== Mus musculus Protein kinase C delta type (Prkcd) [P28867] (entries 1 to 174 of 348) ==

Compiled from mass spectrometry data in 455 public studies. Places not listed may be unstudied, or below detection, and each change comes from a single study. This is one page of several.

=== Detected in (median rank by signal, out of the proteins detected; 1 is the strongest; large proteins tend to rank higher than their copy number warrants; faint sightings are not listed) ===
- bone marrow-derived dendritic cells (Mus musculus with Murine coronavirus): no. 150 of 2600 (1 study)
- spinal cord macrophages: no. 270 of 8400 (1 study)
- blood basophils: no. 260 of 3700 (1 study)
- bone marrow monocytes: no. 280 of 4100 (1 study)
- bone marrow-derived dendritic cells: no. 240 of 2900 (2 studies, 170 to 300)
- lung neutrophils: no. 300 of 4000 (2 studies, 240 to 350)
- preosteoclasts: no. 370 of 5600 (1 study)
- AML cells: no. 450 of 5600 (1 study)
- bone marrow neutrophils: no. 380 of 3700 (4 studies, 230 to 600)
- dorsal root ganglion: no. 640 of 7900 (3 studies, 600 to 740)
- thalamus: no. 540 of 5200 (2 studies, 410 to 680)
- gastric epithelial cells: no. 510 of 4400 (1 study)
- blood myeloid cells: no. 610 of 6000 (1 study)
- bone marrow inflammatory monocytes: no. 680 of 6700 (1 study)
- B cells: no. 670 of 6000 (3 studies, 430 to 710)
- activated B cells: no. 860 of 7800 (2 studies, 850 to 860)
- alveolar macrophages: no. 620 of 4000 (1 study)
- colon epithelium (Mus musculus with Citrobacter rodentium): no. 780 of 6300 (1 study)
- Hoxb8-derived macrophages: no. 720 of 5100 (2 studies, 580 to 860)
- hepatocellular carcinoma tumor: no. 330 of 1100 (1 study)
- dorsal root ganglion macrophages: no. 440 of 1900 (1 study)
- spleen B cells: no. 790 of 5900 (2 studies, 730 to 840)
- monocytic MDSCs: no. 450 of 1900 (1 study)
- calvaria: no. 740 of 4600 (1 study)
- lung fibroblasts: no. 930 of 7100 (1 study)
- Hoxb8-derived neutrophils: no. 690 of 3900 (1 study)
- peritoneal mast cells: no. 770 of 4700 (1 study)
- macrophages: no. 840 of 5500 (2 studies, 770 to 920)
- bone marrow-derived macrophages: no. 680 of 3600 (13 studies, middle half 460 to 920)
- lineage-negative bone marrow cells: no. 740 of 4000 (1 study)
- forearm bone: no. 940 of 6400 (1 study)
- N9 microglia: no. 960 of 6300 (1 study)
- intestinal villus: no. 390 of 1000 (1 study)
- RAW264.7 cells: no. 900 of 5300 (3 studies, 820 to 1200)
- synovial fluid: no. 560 of 2000 (1 study)
- distal colon: no. 1000 of 6000 (1 study)
- colon epithelial cells: no. 990 of 5800 (4 studies, 480 to 1500)
- thoracic aorta: no. 1200 of 7900 (1 study)
- bone marrow: no. 900 of 4400 (4 studies, 640 to 1300)
- pelvis: no. 1100 of 6100 (1 study)
- cultured microglia: no. 1100 of 7000 (1 study)
- blood progenitor cells: no. 1200 of 8300 (1 study)
- immortalized bone marrow-derived macrophages: no. 970 of 4400 (5 studies, 730 to 1800)
- bone marrow pro/pre-B cells: no. 950 of 4200 (1 study)
- lung tumor: no. 1100 of 5500 (1 study)
- cortical astrocytes: no. 1200 of 6500 (1 study)
- leukemia stem cells: no. 1200 of 6100 (2 studies, 750 to 1600)
- ML-1 cells: no. 1200 of 7000 (1 study)
- gonadal white adipocytes: no. 1300 of 7600 (1 study)
- peritoneal exudate cells: no. 1000 of 4700 (1 study)
- spleen: no. 1200 of 6300 (12 studies, middle half 890 to 1400)
- late 1-cell embryo: no. 1100 of 5200 (2 studies, 940 to 1300)
- peritoneal macrophages: no. 1300 of 6800 (1 study)
- femur: no. 1200 of 6200 (1 study)
- naive CD4+ T cells: no. 1000 of 4200 (2 studies)
- colon (Mus musculus with Citrobacter rodentium): no. 1100 of 4700 (1 study)
- ileum: no. 1200 of 6100 (1 study)
- proximal colon: no. 1200 of 5900 (1 study)
- intestinal epithelial cells: no. 1400 of 7300 (1 study)
- embryo head: no. 1400 of 7400 (1 study)
- immortalized macrophages: no. 1200 of 4900 (1 study)
- prefrontal cortex: no. 1200 of 5600 (4 studies, 1100 to 1800)
- microglia: no. 1200 of 5600 (10 studies, middle half 840 to 1500)
- late 2-cell embryo: no. 1200 of 5200 (2 studies, 930 to 1500)
- MH22a cells: no. 1300 of 6300 (1 study)
- hematopoietic progenitor cells: no. 1400 of 6600 (1 study)
- MII oocytes: no. 1200 of 5200 (3 studies, 840 to 1300)
- cerebral cortex: no. 1300 of 5600 (12 studies, middle half 970 to 2200)
- stomach: no. 1500 of 7700 (3 studies, 1200 to 1800)
- forebrain: no. 1500 of 7600 (1 study)
- Th2 cells: no. 1500 of 7200 (2 studies, 1000 to 2000)
- cortical thymic epithelial cells: no. 960 of 2900 (1 study)
- skin: no. 1300 of 5400 (2 studies, 970 to 1700)
- lens fiber cells: no. 860 of 2300 (1 study)
- osteoclasts: no. 1100 of 3400 (1 study)
- ovary: no. 1500 of 6900 (2 studies)
- Hoxb8-FL cells: no. 930 of 2600 (1 study)
- mast cells: no. 1500 of 6600 (1 study)
- BV-2 cells: no. 1500 of 6000 (5 studies, 1000 to 2000)
- lymph node T cells: no. 1600 of 7000 (1 study)
- small intestine epithelium: no. 1200 of 4200 (2 studies, 1100 to 1400)
- LLC cells: no. 1400 of 5500 (1 study)
- striatum: no. 1400 of 5100 (9 studies, middle half 850 to 2000)
- large intestine: no. 1700 of 7300 (1 study)
- full-grown oocytes: no. 1100 of 3200 (2 studies, 1100 to 1200)
- LM3 cells: no. 1500 of 5800 (1 study)
- intestine: no. 1600 of 6000 (4 studies, 890 to 2500)
- Y1 cells: no. 1200 of 3400 (1 study)
- thymus: no. 1800 of 7800 (3 studies, 1700 to 1800)
- activated CD4+ T cells: no. 1400 of 4600 (2 studies, 980 to 1800)
- jejunum: no. 1500 of 5400 (3 studies, 1500 to 1900)
- hepatoma cells: no. 1900 of 8600 (1 study)
- bone marrow-derived macrophages (Mus musculus with Mycobacterium avium): no. 990 of 2100 (1 study)
- skin fibroblasts: no. 1600 of 5400 (1 study)
- iKras PDAC cells: no. 1500 of 5100 (1 study)
- E0771 cells: no. 1700 of 6000 (1 study)
- submandibular gland: no. 1400 of 3900 (1 study)
- oocytes: no. 1200 of 2800 (6 studies, 590 to 2700)
- Ba/F3 cells: no. 1600 of 5300 (2 studies, 1400 to 1800)
- lung: no. 1700 of 5700 (19 studies, middle half 1500 to 2200)
- 4-cell embryo: no. 1300 of 3600 (2 studies, 1200 to 1400)
- colon: no. 1400 of 3700 (10 studies, middle half 1300 to 1500)
- lung adenocarcinoma cells: no. 1700 of 5500 (1 study)
- 8-cell embryo: no. 1400 of 3900 (2 studies, 1400 to 1500)
- IMG microglial cells: no. 2000 of 7700 (2 studies, 1500 to 2600)
- small intestine: no. 1800 of 6000 (2 studies, 1700 to 1900)
- small cell lung cancer cells: no. 1800 of 5700 (1 study)
- J774A.1 cells: no. 1800 of 5900 (1 study)
- colonic mucus: no. 910 of 1500 (1 study)
- CD4+ T cells: no. 2000 of 7100 (6 studies, 890 to 3100)
- cortex: no. 1500 of 4200 (1 study)
- heart left ventricle: no. 1700 of 5100 (1 study)
- MutuDC cells: no. 1900 of 6400 (1 study)
- frontal cortex: no. 1800 of 5400 (2 studies, 1500 to 2000)
- lymph node fibroblastic reticular cells: no. 1200 of 2800 (1 study)
- brain: no. 1800 of 5600 (37 studies, middle half 1600 to 2100)
- pericytes: no. 1700 of 5000 (1 study)
- preMegE bone marrow progenitors: no. 1600 of 4200 (1 study)
- splenic red pulp macrophages: no. 2000 of 6400 (1 study)
- aortic root: no. 1200 of 2400 (1 study)
- corpus callosum: no. 1800 of 5100 (2 studies, 1500 to 2000)
- sciatic nerve: no. 2100 of 6700 (4 studies, 1900 to 3000)
- paw skin: no. 2100 of 6900 (2 studies, 1900 to 2300)
- cecum: no. 1700 of 4200 (1 study)
- natural killer cells: no. 1700 of 4600 (1 study)
- KP-1 cells: no. 1500 of 3600 (1 study)
- sublingual gland: no. 1600 of 3900 (1 study)
- NSC-34 cells: no. 2000 of 6300 (1 study)
- marginal zone B cells: no. 1800 of 4900 (1 study)
- splenic marginal zone B cells: no. 1800 of 4900 (1 study)
- kidney abscess (Mus musculus with Staphylococcus aureus): no. 1200 of 2100 (1 study)
- 1-cell embryo: no. 1300 of 2500 (1 study)
- spermatocytes: no. 2200 of 7000 (1 study)
- motor cortex: no. 1200 of 2100 (1 study)
- pancreatic cancer cells: no. 2300 of 7100 (1 study)
- intestinal crypts: no. 1700 of 3800 (2 studies, 1200 to 2200)
- mini-oocytes: no. 2100 of 6000 (1 study)
- 2-cell embryo: no. 1300 of 2200 (1 study)
- embryo: no. 2100 of 5400 (2 studies, 980 to 3100)
- kidney: no. 2100 of 5800 (20 studies, middle half 1900 to 2700)
- lens: no. 1600 of 3100 (2 studies, 1300 to 1900)
- nucleus accumbens: no. 2100 of 5400 (1 study)
- morula: no. 1900 of 4300 (2 studies, 1800 to 1900)
- saliva: no. 1500 of 2700 (1 study)
- spermatogonia: no. 2500 of 7300 (1 study)
- alveolar type 2 cells: no. 1800 of 3700 (1 study)
- embryonic fibroblasts: no. 2300 of 6400 (20 studies, middle half 1900 to 3100)
- Hoxb8 progenitor cells: no. 2000 of 4800 (1 study)
- liver-recruited macrophages: no. 2000 of 4600 (1 study)
- induced regulatory T cells: no. 1800 of 3800 (1 study)
- Hepa 1-6 cells: no. 2300 of 6100 (2 studies, 1700 to 3000)
- cerebellum: no. 2300 of 6000 (7 studies, 1500 to 3300)
- kidney (Mus musculus with Mouse kidney parvovirus): no. 1400 of 2100 (1 study)
- T cells: no. 2500 of 6100 (3 studies, 1700 to 2700)
- circle of Willis: no. 2000 of 4000 (1 study)
- Paneth cells (Mus musculus with Salmonella enterica): no. 2100 of 4600 (1 study)
- muscle: no. 1900 of 3500 (1 study)
- podocytes: no. 2700 of 7400 (1 study)
- preCFU-E bone marrow progenitors: no. 2100 of 4400 (1 study)
- Paneth cells: no. 2100 of 4600 (1 study)
- pancreatic cancer organoids: no. 2300 of 5100 (1 study)
- aorta: no. 2100 of 4400 (3 studies, 820 to 2300)
- BMA3.1A7 cells: no. 2400 of 5500 (1 study)
- fibroblasts: no. 2600 of 6400 (2 studies, 2300 to 2900)
- intestinal organoids: no. 2400 of 5300 (2 studies, 2200 to 2600)
- superior mesenteric artery: no. 1600 of 2400 (1 study)
- spinal cord: no. 2400 of 5300 (2 studies, 1900 to 2900)
- primary myoblasts: no. 2500 of 6000 (1 study)
- anterior presomitic mesoderm: no. 2900 of 7500 (1 study)
- naive CD8+ T cells: no. 2300 of 4700 (2 studies, 2200 to 2400)
- cortical GFP-negative cells: no. 2100 of 3900 (2 studies, 1500 to 2800)
- oocytes and preimplantation embryos: no. 1700 of 2600 (1 study)
- retinal progenitor cells: no. 2300 of 4700 (1 study)
- somites: no. 2900 of 7500 (1 study)